PCDH9 (Protocadherin-9) in Homo sapiens [Q9HC56]

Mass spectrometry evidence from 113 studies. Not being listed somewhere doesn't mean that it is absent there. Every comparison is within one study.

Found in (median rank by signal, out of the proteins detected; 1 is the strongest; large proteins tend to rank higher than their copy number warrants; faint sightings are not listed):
prefrontal cortex: rank 1300 of 8500 (1 study)
cerebrospinal fluid: rank 490 of 1100 (13 studies, middle half 390 to 620)
A549-ACE2 cells: rank 1500 of 6300 (1 study)
iPSC-derived cortical neurons: rank 1300 of 4600 (1 study)
cerebral cortex: rank 1500 of 5500 (4 studies, 1100 to 2100)
pancreatic cancer cells: rank 1800 of 6300 (1 study)
white matter: rank 1900 of 6900 (1 study)
motor cortex: rank 1400 of 3000 (1 study)
entorhinal cortex: rank 1800 of 4800 (1 study)
temporal cortex: rank 1800 of 4800 (2 studies, 1700 to 1900)
iPSC-derived neural cells: rank 2600 of 8300 (1 study)
urine: rank 1500 of 2400 (3 studies, 700 to 1700)
perirhinal cortex: rank 2200 of 4900 (1 study)
induced neurons: rank 2400 of 5900 (3 studies, 2200 to 3300)
CA1 region of hippocampus: rank 2400 of 5300 (1 study)
hippocampus: rank 2200 of 4200 (3 studies, 2200 to 2300)
frontal cortex: rank 2300 of 4100 (3 studies, 1200 to 3100)
A549-ACE2 cells (Homo sapiens with Severe acute respiratory syndrome coronavirus 2): rank 2900 of 6300 (1 study)
brain: rank 2300 of 3800 (3 studies, 1600 to 2700)
substantia nigra: rank 2900 of 5200 (1 study)
olfactory bulb: rank 2300 of 3300 (1 study)
occipital cortex: rank 2500 of 3800 (1 study)
temporal lobe: rank 2500 of 3800 (1 study)
hippocampal graft (Homo sapiens with Mus musculus): rank 3600 of 7600 (1 study)
iPSC-derived dopaminergic neurons: rank 3900 of 8800 (1 study)
cortical organoids: rank 3100 of 4900 (1 study)
A549 cells: rank 4000 of 7200 (6 studies, 3700 to 6700)
A549 cells (Homo sapiens with Simian adenovirus Y25 with Severe acute respiratory syndrome coronavirus 2): rank 3900 of 6400 (1 study)
BT-549 cells: rank 4300 of 7500 (1 study)
QBI-293 cells: rank 4200 of 7000 (1 study)
HEK293T cells: rank 4600 of 7600 (5 studies, 3100 to 5400)
HEK293 cells: rank 5100 of 8800 (2 studies, 4300 to 5800)
cerebral organoids: rank 4200 of 6100 (1 study)
iPSC-derived astrocytes (Homo sapiens with JC polyomavirus): rank 5100 of 7600 (1 study)
Flp-In T-REx 293 cells: rank 5400 of 8300 (1 study)

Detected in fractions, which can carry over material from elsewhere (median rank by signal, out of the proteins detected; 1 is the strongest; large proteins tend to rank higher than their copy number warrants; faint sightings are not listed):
KOPN-8 cells, cell surface: rank 13 of 2100 (1 study)
REH cells, cell surface: rank 120 of 2300 (1 study)
pancreatic stellate cells, cell surface: rank 240 of 1800 (1 study)
B-ALL cell lines, cell surface: rank 160 of 750 (1 study)
BEL-1 cells, cell surface: rank 340 of 2300 (1 study)
T128 cells, cell surface: rank 370 of 2800 (1 study)
RS4;11 cells, cell surface: rank 410 of 2600 (1 study)
HEK293T cells, extracellular vesicles: rank 490 of 3400 (2 studies, 400 to 580)
plasma cells, cell surface: rank 560 of 3500 (1 study)
angular gyrus, sarkosyl-insoluble fraction: rank 1000 of 7500 (1 study)
SH-SY5Y cells, cell surface: rank 620 of 2300 (1 study)
cerebral cortex, synaptoneurosomes: rank 960 of 5400 (1 study)
hippocampus, RIPA buffer extract: rank 1000 of 4200 (1 study)
angular gyrus, Sarkosyl-soluble fraction: rank 1200 of 4000 (1 study)

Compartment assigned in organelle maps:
plasma membrane: HEK293 cells, iNeurons
mitochondrion (UniProt gives cell membrane): NCI-H727 cells

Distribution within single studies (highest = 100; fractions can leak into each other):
KOPN-8 cells cell surface 100, REH cells cell surface 20, BEL-1 cells cell surface 4, SUP-B15 cells cell surface 1, down to BV-173 cells cell surface 1
KOPN-8 cells 100, HPB-ALL cells 59, TANOUE cells 27, Kasumi-2 cells 24, down to COG-LL-394h cells 2
HEK293T cells 100, RPE1 cells 21, U2OS cells 17, HCT116 cells 10
fractions of HEK293T cells: REEP5-positive ER membrane vesicles 100, microsomes 64, whole 33

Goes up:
DZNep vs vehicle, mock-infected — human A549-ACE2 cells — 1.8x (n=4)
DZNep vs vehicle, SARS-CoV infected — human A549-ACE2 cells — 1.7x (n=4)
DZNep vs vehicle, SARS-CoV-2 infected — human A549-ACE2 cells — 1.8x (n=4)
cortical organoids (IDMA medium) vs undifferentiated iPSCs — 10-week cortical organoids differentiated from human induced pluripotent stem cells vs human induced pluripotent stem cells (UCLiOO017-A-1 line) — quantified only in IDMA organoid (n=3)
cortical organoids (BrainPhys medium) vs undifferentiated iPSCs — 10-week cortical organoids differentiated from human induced pluripotent stem cells vs human induced pluripotent stem cells (UCLiOO017-A-1 line) — quantified only in BrainPhys organoid (n=3)
TSPAN2 overexpression vs CD63 overexpression — extracellular vesicles from human HEK-293T cells — 1.9x (n=3)
Inflachromene (5 days) vs untreated — proliferative early-passage human IMR90 lung fibroblasts — 2x (n=3)
Ngn2-induced neurons (18 days) vs hiPSCs — human hiPSC-derived Ngn2-induced neurons vs human hiPSCs — 43x (n=2)
day 1 vs day 0 of neuronal differentiation — H9 human embryonic stem cells differentiating into induced neurons by NGN2 induction — 2.2x (n=2)
day 2 vs day 0 of neuronal differentiation — H9 human embryonic stem cells differentiating into induced neurons by NGN2 induction — 2.5x (n=2)
day 4 vs day 0 of neuronal differentiation — H9 human embryonic stem cells differentiating into induced neurons by NGN2 induction — 2.5x (n=2)
day 6 vs day 0 of neuronal differentiation — H9 human embryonic stem cells differentiating into induced neurons by NGN2 induction — 5.1x (n=2); this study has 3 more such comparisons
9 days of differentiation vs undifferentiated iPSCs — human iPSC-derived NGN2-induced glial-free excitatory neurons (igNeurons) differentiated from iPSCs — quantified only in Day 9 (n=3)
day 15 vs day 9 of differentiation — human iPSC-derived NGN2-induced glial-free excitatory neurons (igNeurons) differentiated from iPSCs — 2.1x (n=3)
day 40 neurons vs undifferentiated iPSCs — human iPSC-derived NGN2-induced glial-free excitatory neurons (igNeurons) differentiated from iPSCs — quantified only in Day 40 (n=3)
day 7 of neuronal induction vs undifferentiated iPSCs — human iPSC-derived cells carrying doxycycline-inducible NGN2, cultured feeder-free — quantified only in Day 7 neurons (n=3)
day 14 of neuronal induction vs undifferentiated iPSCs — human iPSC-derived cells carrying doxycycline-inducible NGN2, cultured feeder-free — quantified only in Day 14 neurons (n=3)
day 3 of neuronal differentiation vs undifferentiated iPSCs — human KOLF2.1J iPSCs differentiated into neurons in culture — 2.7x (n=5)
day 7 of neuronal differentiation vs undifferentiated iPSCs — human KOLF2.1J iPSCs differentiated into neurons in culture — 24x (n=5)
day 10 of neuronal differentiation vs undifferentiated iPSCs — human KOLF2.1J iPSCs differentiated into neurons in culture — 32x (n=5)
day 14 of neuronal differentiation vs undifferentiated iPSCs — human KOLF2.1J iPSCs differentiated into neurons in culture — 37x (n=5); this study has 2 more such comparisons
EZH2 inhibitor vs DMSO — human OCI-Ly8 diffuse large B cell lymphoma cells — 2.2x (n=4)
5 uM brequinar (24 h) vs DMSO — human PaTu-8902 pancreatic cancer cells — 1.9x (n=3)
day 8 vs day 0 of neuronal induction, 2D culture — human ReNcell neural stem cells differentiated into neurons — 2.7x (n=2)
day 18 vs day 0 of neuronal induction, 2D culture — human ReNcell neural stem cells differentiated into neurons — 2.6x (n=2)
day 3 vs day 0 of neuronal induction, 3D culture — human ReNcell neural stem cells differentiated into neurons — 1.8x (n=2)
day 8 vs day 0 of neuronal induction, 3D culture — human ReNcell neural stem cells differentiated into neurons — 2.6x (n=2)
day 18 vs day 0 of neuronal induction, 3D culture — human ReNcell neural stem cells differentiated into neurons — 2.4x (n=2)
EZH2 inhibitor vs DMSO — human SU-DHL-6 diffuse large B cell lymphoma cells — 2.1x (n=4)

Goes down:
PR8 wild-type influenza A virus infection vs mock — human A549 cells — quantified only in mock (n=6)
A. baumannii outer membrane vesicles (100 μg/ml, 3 h) vs PBS — human A549 lung epithelial cells — 2.6x (n=5)
influenza A virus infection (18 h) vs mock — human A549 cells — quantified only in mock (n=3)
IFN-beta deltaS13 10x vs mock — human A549 lung epithelial cells carrying an ISG15-promoter Renilla reporter (AIR cells) — 1.7x (n=3)
SARS-CoV-2 infection (24 h) vs uninfected — human A549-ACE2 cells — 2.3x (n=2)
KRAS G13D vs wild-type KRAS expression — human HEK293 Flp-In T-REx cells with tetracycline-induced KRAS-APEX2 fusion — 2.1x (n=3)
hypoxia (1% O2, 1 week) vs normoxia (21% O2) — human HEK293 wild-type cells — 1.6x (n=3)
chronic heat stress 39 °C for 1 day vs 37 °C, Hsp90α knockout — human HEK293T cells — 1.6x (n=3)
10 mM FAC with copper vs 10 mM FAC alone — human Huh7 hepatoma cells — 1.5x (n=4)
iPSC 201B7 vs parental dermal fibroblasts — human induced pluripotent stem cells 201B7 vs human dermal fibroblasts HDF1388 in culture — quantified only in Fibroblasts (n=3)
JC polyomavirus infection (day 14) vs mock infection — small extracellular vesicles from the supernatant of human iPSC-derived astrocytes — 1.7x (n=4)
TNFα and IL-1β stimulation (14 days) vs unstimulated — small extracellular vesicles from the supernatant of human iPSC-derived astrocytes — 2.7x (n=5)
HSV-1 (MOI 0.1, 5 days) vs mock infection — human iPSC-derived (KOLF2.1J) neurons differentiated for 21 days — 2.5x (n=3)
HSV-1 (MOI 1, 5 days) vs mock infection — human iPSC-derived (KOLF2.1J) neurons differentiated for 21 days — 2.6x (n=3)
differentiation day 1 (24 h) vs proliferating myoblasts (day -1) — immortalized human KM155C25 skeletal muscle satellite cells — 1.3x (n=3)
differentiation day 2 (48 h) vs proliferating myoblasts (day -1) — immortalized human KM155C25 skeletal muscle satellite cells — 1.8x (n=3)
differentiation day 3 (72 h) vs proliferating myoblasts (day -1) — immortalized human KM155C25 skeletal muscle satellite cells — 1.9x (n=3)
differentiation day 4 (96 h) vs proliferating myoblasts (day -1) — immortalized human KM155C25 skeletal muscle satellite cells — 2.1x (n=3)
crenolanib vs PDGFB — conditioned medium of human pancreatic stellate cells — quantified only in PDGFB (n=3)
differentiated vs undifferentiated, wild type — human SH-SY5Y neuroblastoma cells — quantified only in Undiff WT (n=3)
recipients 4 weeks after transplantation vs donors before transplantation — urine of people in living kidney transplantation — 2.4x (n=23)

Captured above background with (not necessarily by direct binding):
FLAG-SPSB1 pull-down vs empty vector pull-down — anti-FLAG pull-downs from human 293FT cells — quantified only in SPSB1 bait (n=4)
HA-SARS-CoV-2 ORF3 pull-down vs control pull-down — anti-HA pull-downs from human A549 cells expressing HA-tagged viral proteins — quantified only in SARS2 ORF3 (n=4)
anti-PD-L1 proximity biotinylation pull-down vs IgG1 isotype control — streptavidin pull-downs of surface proximity-biotinylated proteins from human BLM melanoma cells — 3.5x (n=3)
EPHB6-BirA*-FLAG pull-down vs YFP-BirA*-FLAG control — streptavidin pull-downs from human Flp-In T-REx HEK293 cells expressing BirA* fusion proteins, treated with tetracycline and biotin — quantified only in EPHB6 bait (n=3)
LYN-miniTurbo pull-down vs GFP-miniTurbo, both DMSO — streptavidin pull-downs of miniTurbo proximity labelling in human Flp-In T-REx 293 cells — 4.1x (n=3)
TurboID-TMEM192 vs cytosolic TurboID-NES, both after starvation and replenishment — streptavidin pull-downs of biotinylated proteins from human Flp-In T-REx 293 cells expressing TurboID fusions — quantified only in TMEM192 replenished (n=3)
mature ISG15 bait vs eDHFR bait, both with interferon-α for 24 h — anti-FLAG Virotrap particle pull-downs from human HEK293T cells — 3x (n=4)
ISG15 precursor bait vs eDHFR bait, both with interferon-α for 24 h — anti-FLAG Virotrap particle pull-downs from human HEK293T cells — 2.3x (n=4)
biotinylated glycoproteins vs non-biotinylated background, parental cells — cell surface of human 293T cells — 110x (n=4)
biotinylated glycoproteins vs non-biotinylated background, TECPR2 mutant cells — cell surface of human 293T cells — 480x (n=4)
miniTurbo-CSNK1G1 (30 min biotin) vs miniTurbo-V5 alone (60 min biotin) — streptavidin pull-downs from human HEK293T cells — quantified only in CK1γ1 bait (n=3)
miniTurbo-CSNK1G3 (30 min biotin) vs miniTurbo-V5 alone (60 min biotin) — streptavidin pull-downs from human HEK293T cells — quantified only in CK1γ3 bait (n=3)
TurboID-TMEM120A vs TurboID-NES — streptavidin pull-downs from ER membrane fractions of human HEK293T cells treated with oleic acid — 5.1x (n=3)
EPHA2-BirA*-FLAG BioID vs YFP-BirA*-FLAG control — streptavidin pull-downs from human HEK293 T-REx cells expressing BirA*-FLAG fusions, induced with tetracycline and treated with biotin — quantified only in EPHA2 BioID (n=3)

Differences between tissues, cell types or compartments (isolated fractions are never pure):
isolated cerebral vessels vs bulk cortical tissue — cortical brain tissue of healthy adult humans — 7.5x lower (n=4)
extracellular vesicles vs input CSF — Homo sapiens cerebrospinal fluid — 4.5x lower (n=2, technical repeats)

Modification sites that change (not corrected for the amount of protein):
S932 phosphorylation (Q9HC56): DYRK1A(WT)-SFB overexpression vs parental — human RPE-1 retinal pigment epithelial cells — 2x higher (n=4)
S932 phosphorylation (Q9HC56): kinase-dead DYRK1A(K188R)-SFB vs wild-type DYRK1A-SFB overexpression — human RPE-1 retinal pigment epithelial cells — 1.5x lower (n=4)
S932 phosphorylation (Q9HC56): 2 µM rosiglitazone vs solvent control — differentiated human SGBS adipocytes at day 12 — 3.9x higher (n=4)
S932 phosphorylation (Q9HC56): differentiated adipocytes (solvent) vs preadipocytes — differentiated human SGBS adipocytes at day 12 vs human SGBS preadipocytes — quantified only in solvent (n=4)
S943 and/or T954 phosphorylation (Q9HC56): SARS-CoV-2 infection (24 h) vs mock — human A549-ACE2 cells — 2.4x lower (n=3)
S957 phosphorylation (Q9HC56): 10% serum (10 min) vs untreated — human ML-1 cells — 3.3x lower (n=4)
T954 phosphorylation (Q9HC56): 2 µM rosiglitazone vs solvent control — differentiated human SGBS adipocytes at day 12 — 3.2x lower (n=4)